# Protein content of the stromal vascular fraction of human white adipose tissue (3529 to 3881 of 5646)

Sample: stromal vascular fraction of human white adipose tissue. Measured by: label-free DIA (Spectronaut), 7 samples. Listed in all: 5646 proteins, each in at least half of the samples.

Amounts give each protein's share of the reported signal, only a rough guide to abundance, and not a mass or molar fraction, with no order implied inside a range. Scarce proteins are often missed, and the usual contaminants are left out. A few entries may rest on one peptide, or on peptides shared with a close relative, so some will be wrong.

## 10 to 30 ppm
- AASS
- ABHD5
- ABHD6
- ADA2
- ADAM15
- ADAM17
- ADPRH
- AGA
- AHCTF1
- AHNAK2
- AHSA1
- AKT2
- ANKRD13A
- ANTXR2
- AP5S1
- APOBR
- AQP3
- ARIH1
- ARL6IP4
- ARMC10
- ARMCX1
- ARSB
- ASAP3
- ASPA
- ASPN
- ATXN2L
- BABAM1
- BBOX1
- BCAS3
- BCAT1
- BCCIP
- BCL7C
- BLOC1S4
- BLOC1S5
- BNIP1
- BUD31
- BZW2
- C2CD2L
- C4BPA
- CALCOCO1
- CALHM2
- CAMSAP1
- CASP4
- CASP8
- CBL
- CCDC127
- CCDC6
- CCN1
- CD177
- CD33
- CD5
- CEBPZ
- CELF1
- CFAP20
- CHCHD6
- CHERP
- CLYBL
- CMPK2
- CNOT7
- COA5
- COG7
- COMMD2
- COMMD8
- CPOX
- CPSF7
- CRISP3
- CRNKL1
- CSNK1A1
- CSRP2
- CTBS
- CTPS2
- CTR9
- CTTNBP2NL
- CWF19L1
- D2HGDH
- DBR1
- DCAKD
- DCTN5
- DDHD2
- DDX18
- DEF6
- DERPC
- DIP2A
- DIS3
- DOCK10
- DOK2
- DOP1B
- DST
- ECHDC2
- ECM1
- ECSCR
- EEFSEC
- EEPD1
- EHBP1L1
- EIF1
- EIF2B4
- ENSEMBL:ENSBTAP00000038329, taurus) 9 kDa protein
- ERGIC3
- EXOSC6
- FAM185A
- FAM91A1
- FAM98C
- FBXL20
- FER
- FGD5
- FHL3
- FIBP
- FKBP11
- FKBP15
- FKBP8
- FNBP1
- GALT
- GEMIN5
- GGA1
- GM2A
- GOLGA7
- GP1BA
- GPC6
- GRAMD4
- GTF2B
- GTF2F2
- GTPBP1
- GTPBP4
- HDAC1
- HDDC3
- HECTD1
- HGH1
- HIKESHI
- HK2
- HPGDS
- IER3IP1
- IFT25
- IGFALS
- IGHG4
- IL18
- IMPACT
- IP6K1
- ITM2B
- ITSN2
- KGD4
- KIF13A
- KLC4
- KRTDAP
- LAMP2
- LIMA1
- LIMCH1
- LMF2
- LMO7
- LRIG1
- LRRC40
- LYPLA2
- MAN2C1
- MARK3
- MCEMP1
- MCF2L
- METAP1
- MFF
- MFGE8
- MGAT1
- MICOS13
- MIPEP
- MIX23
- MKI67
- MLYCD
- MOB2
- MRPL10
- MRPL17
- MRPL3
- MRPL4
- MRPL45
- MRPL47
- MRPL53
- MRPS2
- MRPS34
- MRPS9
- MSR1
- MSRA
- MYO9B
- NAA35
- NAALAD2
- NAP1L1
- NAXD
- NCK2
- NCKIPSD
- NDRG3
- NDUFAB1
- NDUFC1
- NECAP1
- NEMF
- NKIRAS2
- NLRX1
- NMI
- NOL9
- NOLC1
- NOP2
- NRBP1
- NSDHL
- NSUN2
- NT5DC1
- NUDT2
- NUMBL
- NUP214
- OPLAH
- ORMDL3
- OXSM
- PAF1
- PAPSS1
- PARP9
- PCBP3
- PCDH1
- PCIF1
- PCNT
- PCOLCE2
- PDHX
- PDK1
- PDK2
- PDK4
- PGK2
- PGM2L1
- PHLDB2
- PHPT1
- PI4K2A
- PIGU
- PIK3R1
- PLRG1
- PMM2
- POLR2G
- POMGNT2
- PPIC
- PPID
- PPM1A
- PPP1R2
- PPP2R5A
- PPP2R5C
- PRG4
- PRKCB
- PRKG1
- PRKRA
- PRPF3
- PTK2B
- PTP4A2
- PTPN1
- PTPRF
- PTPRJ
- PUS1
- QNG1
- RAB24
- RAB33B
- RAB43
- RABEP1
- RASA3
- RBBP5
- RBM22
- RCN2
- RCSD1
- RECK
- RETREG2
- RFC5
- RFT1
- RGCC
- RIDA
- RIMOC1
- RIN3
- RING1
- RIOK3
- RIPK1
- RNASE6
- RNF126
- RPA2
- RPL27
- SAMD9
- SCARA5
- SCFD2
- SCYL1
- SDF2L1
- SDR39U1
- SEC61A2
- SEC63
- SEH1L
- SELENOF
- SELENOO
- SEPHS2
- SEPTIN5
- SETD7
- SGCE
- SH3PXD2B
- SHOC2
- SLC16A2
- SLC27A4
- SLC30A7
- SLC30A9
- SLC43A2
- SLC9A6
- SLK
- SMARCA5
- SNRPC
- SORD
- STAM
- STK25
- STK38L
- STK4
- STUB1
- STX11
- STX2
- STX6
- SYAP1
- SYMPK
- SYNM
- TANGO6
- TAPBPL
- TAPT1
- TCEA1
- THOC5
- THRAP3
- THTPA
- TIMM21
- TLR3
- TMEM120A
- TMEM192
- TMEM40
- TMEM47
- TMEM63B
- TMEM65
- TNFAIP8
- TNIP1
- TNPO3
- TRAF6
- TRAPPC2L
- TRIM65
- TRPV2
- TSFM
- TSR1
- TTC7B
- UAP1
- UBAP2L
- UBE2A
- UBE2E3
- UBE4A
- USE1
- USP47
- UTP6
- VAC14
- VPS13D
- VPS18
- WDR11
- WDR81
- WLS
- YAP1
- YBX1
- YLPM1
- ZC3H7B
- ZMAT2
- ZZEF1